# Arabidopsis thaliana RPL24B (Large ribosomal subunit protein eL24y)

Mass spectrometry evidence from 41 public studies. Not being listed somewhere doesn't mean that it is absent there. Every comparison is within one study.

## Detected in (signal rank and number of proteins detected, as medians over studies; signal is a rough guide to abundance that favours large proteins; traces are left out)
* embryo	no. 150 of 1900 (1 study)
* root	no. 380 of 6600 (5 studies, 120 to 1400)
* seed	no. 510 of 4600 (2 studies, 330 to 690)
* shoot	no. 640 of 4400 (5 studies, 210 to 2200)
* seedling	no. 640 of 3800 (13 studies, middle half 410 to 910)
* cell suspension culture	no. 760 of 4800 (1 study)
* whole plant	no. 800 of 4900 (3 studies, 440 to 1800)
* rosette	no. 830 of 4600 (2 studies, 450 to 1200)
* leaf	no. 960 of 3100 (6 studies, 710 to 1700)

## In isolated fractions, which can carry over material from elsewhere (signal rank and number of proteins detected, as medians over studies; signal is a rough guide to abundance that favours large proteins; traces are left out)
* seed, polysomes	no. 22 of 5300 (1 study)
* seed, monosomes	no. 83 of 6300 (1 study)
* inflorescence, nuclei-enriched extract	no. 320 of 3200 (1 study)
* leaf, cell wall	no. 290 of 2300 (1 study)
* cultured cells, clathrin-coated vesicles	no. 390 of 3400 (1 study)
* leaf, membranes	no. 400 of 2600 (1 study)

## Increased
* 26 h vs 6 h after imbibition — seeds of Arabidopsis thaliana Col-0 — 1.9× (n=3)
* 48 h phosphate resupply vs continued phosphate starvation — shoots of Arabidopsis thaliana seedlings — 2.6× (n=4)

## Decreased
* Cvi-0 vs Col-0, imbibed seeds, monosomal fraction — seeds of Arabidopsis thaliana accession Cvi-0 vs seeds of Arabidopsis thaliana accession Col-0 — 3× (n=3)
* 150 mM NaCl for 2 days vs untreated, in Col-0 — seedlings of Arabidopsis thaliana Col-0 — 2.5× (n=3)
* nitrogen starvation vs control with nitrogen, in atg7 knockout — Arabidopsis thaliana plants — 2.8× (n=4)
* nitrogen starvation vs control with nitrogen, in atg8 nine-gene mutant — Arabidopsis thaliana plants — 1.5× (n=4)

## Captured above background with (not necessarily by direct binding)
* SPL-GFP anti-GFP pull-down vs input — anti-GFP pull-downs from nuclear extracts of induced inflorescences of Arabidopsis thaliana pSPL:SPL-GFP pAP1:AP1-GR ap1 cal plants at 9 days after induction vs nuclear extracts of induced inflorescences of Arabidopsis thaliana pSPL:SPL-GFP pAP1:AP1-GR ap1 cal plants at 9 days after induction — 6.2× (n=4)
* RPL18 pull-down vs Col-0 control — immunoprecipitates from total extracts of Arabidopsis thaliana seedlings — quantified only in RPL18 IP (n=2)
* RPL18 pull-down vs Col-0 control — immunoprecipitates from mitochondria-enriched fractions of Arabidopsis thaliana seedlings — quantified only in RPL18 IP (n=2)
* GFP-AGO1 pull-down vs Col-0 (no GFP) control pull-down, both after 1 h at 37°C — anti-GFP pull-downs from Arabidopsis thaliana seedlings — quantified only in GFP-AGO1 bait (n=4)